RPGRIP1L – Protein fantom, Homo sapiens

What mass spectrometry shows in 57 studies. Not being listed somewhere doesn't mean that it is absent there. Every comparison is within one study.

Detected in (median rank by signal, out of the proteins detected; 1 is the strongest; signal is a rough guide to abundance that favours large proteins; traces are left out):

- decidua | rank 350 of 1900 (1 study)
- OPM-2 cells | rank 920 of 8100 (1 study)
- LP-1 cells | rank 1000 of 8100 (1 study)
- iPSC-derived neural stem cells (Homo sapiens with Dengue virus) | rank 720 of 1500 (1 study)
- iPSC-derived neural stem cells | rank 740 of 1500 (1 study)
- iPSC-derived neural stem cells (Homo sapiens with Zika virus) | rank 780 of 1500 (1 study)
- testis | rank 910 of 2000 (1 study)
- nasal epithelium ALI culture (Homo sapiens with Severe acute respiratory syndrome coronavirus 2) | rank 1500 of 4300 (1 study)
- nasal epithelium ALI culture | rank 1500 of 4300 (1 study)
- bronchoalveolar lavage fluid | rank 2100 of 4600 (1 study)
- mesenchymal stem cells | rank 2600 of 6300 (1 study)
- SW620 cells | rank 3500 of 6800 (1 study)
- LNCaP cells | rank 4400 of 8800 (1 study)
- HEK293T cells | rank 4000 of 7000 (4 studies, 2000 to 6500)
- cancer cell lines | rank 4200 of 7300 (1 study)
- right atrium | rank 3600 of 5300 (1 study)
- VCaP cells | rank 4200 of 7100 (1 study)
- ovarian tumor | rank 4700 of 8900 (1 study)
- PC-3 cells | rank 4400 of 7600 (3 studies, 4300 to 6300)
- KM12C cells | rank 4400 of 6800 (1 study)
- IMR-90 cells | rank 4800 of 8100 (1 study)
- prostate cancer cells | rank 5400 of 9600 (1 study)
- Jurkat cells | rank 5000 of 7700 (1 study)
- MDA-MB-468 cells | rank 6000 of 11000 (1 study)
- SW480 cells | rank 5200 of 8000 (2 studies, 4300 to 6100)
- EBC-1 cells | rank 4900 of 7100 (1 study)
- HEK293 cells | rank 5800 of 9600 (2 studies, 4600 to 6900)
- A549 cells | rank 5600 of 8600 (2 studies, 5500 to 5700)
- Flp-In T-REx 293 cells | rank 5800 of 8300 (1 study)
- LS180 cells | rank 6600 of 11000 (1 study)
- colorectal tumor | rank 6400 of 10000 (1 study)
- iPSC-derived cardiomyocytes | rank 6800 of 11000 (1 study)
- foreskin fibroblasts | rank 6100 of 8800 (1 study)

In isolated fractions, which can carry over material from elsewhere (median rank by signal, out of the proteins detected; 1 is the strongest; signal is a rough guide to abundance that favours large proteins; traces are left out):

- HEK293T cells, microsomes | rank 1700 of 6400 (1 study)

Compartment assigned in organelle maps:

- centrosome | HEK293 cells

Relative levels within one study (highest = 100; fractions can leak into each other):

- BT-549 cells 100, HCC1954 cells 70, HCC1937 cells 67, HCC70 cells 58, down to MCF7 cells 30
- HCC38 cells 100, CAL-51 cells 86, BT-20 cells 84, HCC1143 cells 76, down to MCF7 cells 36
- MDA-MB-468 cells 100, BT-549 cells 93, MDA-MB-231 cells 77, HCC1937 cells 76, down to HCC1599 cells 54
- fractions of HEK293T cells: microsomes 100, REEP5-positive ER membrane vesicles 31, whole 29

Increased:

- vemurafenib (24 h) vs untreated — human A375 melanoma cells — 1.7× (n=3)
- MLN4924 vs DMSO in complete medium — human HEK293T cells — 2.2× (n=4)
- MLN4924 vs DMSO in cysteine-free medium — human HEK293T cells — 2.5× (n=4)
- replicative senescent vs proliferative — NP-40-insoluble fraction of human IMR90 lung fibroblasts — 3.5× (n=4)
- iPSC 201B7 vs parental dermal fibroblasts — human induced pluripotent stem cells 201B7 vs human dermal fibroblasts HDF1388 in culture — 1.7× (n=3)
- day 60 vs day 5 of maturation, wild type — human iPSC-derived cardiomyocytes — 3.8× (n=3)
- erdafitinib-resistant vs parental — human JMSU1 bladder cancer cells — 2× (n=3)

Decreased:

- A. baumannii outer membrane vesicles (100 μg/ml, 3 h) vs PBS — human A549 lung epithelial cells — 1.6× (n=5)
- hypoxia (1% O2, 1 week) vs normoxia (21% O2) — human HEK293 wild-type cells — quantified only in Normoxia (n=3)
- acetaminophen vs DMSO vehicle — human HepG2 hepatoma cells — 1.7× (n=3)
- PHD2 and GSTP1 double knockout vs control — human HT29 colorectal cancer cells — quantified only in Control (n=3)
- DMAG-17 (3 days) vs untreated — proliferative early-passage human IMR90 lung fibroblasts — 2× (n=3)
- day 2 vs day 0 of neuronal differentiation — H9 human embryonic stem cells differentiating into induced neurons by NGN2 induction — 1.6× (n=2)
- day 10 vs day 0 of neuronal differentiation — H9 human embryonic stem cells differentiating into induced neurons by NGN2 induction — 1.4× (n=2)
- day 12 vs day 0 of neuronal differentiation — H9 human embryonic stem cells differentiating into induced neurons by NGN2 induction — 1.6× (n=2)
- day 17 of differentiation vs day 0 iPSCs — human Ff-I01 iPSCs differentiated into hepatocyte-like cells in 2D culture — 3.8× (n=2)
- day 21 of differentiation vs day 0 iPSCs — human Ff-I01 iPSCs differentiated into hepatocyte-like cells in 2D culture — 4.7× (n=3)
- IFN-γ (24 h) vs no IFN-γ, both with negative control siRNA — human NCI-H1944 lung adenocarcinoma cells — 1.3× (n=3)
- IFN-γ (48 h) vs no IFN-γ, both with negative control siRNA — human NCI-H1944 lung adenocarcinoma cells — 1.7× (n=3)
- 5 uM brequinar (24 h) vs DMSO — human PaTu-8988T pancreatic cancer cells — 1.9× (n=3)
- compound T (48 h) vs DMSO — human PC3 cells — 1.6× (n=3)
- day 3 vs day 0 of neuronal induction, 2D culture — human ReNcell neural stem cells differentiated into neurons — 1.8× (n=2)
- day 8 vs day 0 of neuronal induction, 2D culture — human ReNcell neural stem cells differentiated into neurons — 1.4× (n=2)
- day 18 vs day 0 of neuronal induction, 2D culture — human ReNcell neural stem cells differentiated into neurons — 1.7× (n=2)
- day 3 vs day 0 of neuronal induction, 3D culture — human ReNcell neural stem cells differentiated into neurons — 1.9× (n=2); this study has 2 more such comparisons
- CTCF degradation by IAA (24 h) vs untreated — human SEM B-cell acute lymphoblastic leukemia cells carrying an auxin-inducible degron on CTCF — 1.5× (n=3)
- temozolomide for 3 days vs untreated — human U251 glioblastoma cells under continuous temozolomide treatment — 1.9× (n=5)
- temozolomide for 6 days vs untreated — human U251 glioblastoma cells under continuous temozolomide treatment — 1.7× (n=5)

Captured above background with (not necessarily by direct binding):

- FlagBirA*-FBXO38 BioID vs FlagBirA* alone — streptavidin BioID pull-downs from human Flp-In T-REx 293 cells — 70× (n=2)
- CPOX-HA pull-down vs mock — anti-HA pull-downs from human HEK293 cells — 11× (n=4)
- N-terminal BirA-PAX3-FOXO1 proximity labelling vs BirA alone — streptavidin pull-downs of biotinylated proteins from human HEK293T cells — quantified only in N-BirA PAX3-FOXO1 (n=4)
- HA-NPHP4 wild-type pull-down vs HA-GFP alone — anti-HA pull-downs from human SK-N-BE2 neuroblastoma cells expressing HA-tagged proteins — quantified only in NPHP4 WT (n=4)
- HA-NPHP4 S862N pull-down vs HA-GFP alone — anti-HA pull-downs from human SK-N-BE2 neuroblastoma cells expressing HA-tagged proteins — quantified only in NPHP4 S862N (n=4)
- MCL1 pull-down vs control IgG, in control siRNA cells — immunoprecipitates from human U2OS cells — quantified only in MCL1 IP, control siRNA (n=3)
- MCL1 pull-down vs control IgG, in HUWE1 siRNA cells — immunoprecipitates from human U2OS cells — quantified only in MCL1 IP, HUWE1 knockdown (n=3)
- MX2-TurboID fusion vs TurboID released from MX2 (T2A control), no interferon — streptavidin pull-downs of biotinylated proteins from human U87-MG cells expressing doxycycline-induced MX2 constructs with TurboID — quantified only in MX2 -IFN (n=4)

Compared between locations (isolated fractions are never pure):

- FOXJ1-positive vs FOXJ1-negative epithelium — laser-microdissected epithelial cells from human fallopian tube lesions and high-grade serous carcinoma — 2.4× higher (n=25)
- microsomes vs cell lysate — human HEK293T cells expressing cleavable epitope-tagged REEP5 — 3.4× higher (n=3)

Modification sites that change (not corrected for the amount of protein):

- T969 phosphorylation (Q68CZ1): 30 min anti-IgM stimulation vs unstimulated, both with DMSO solvent — human BL-2 Burkitt lymphoma cells — 2.6× higher (n=2)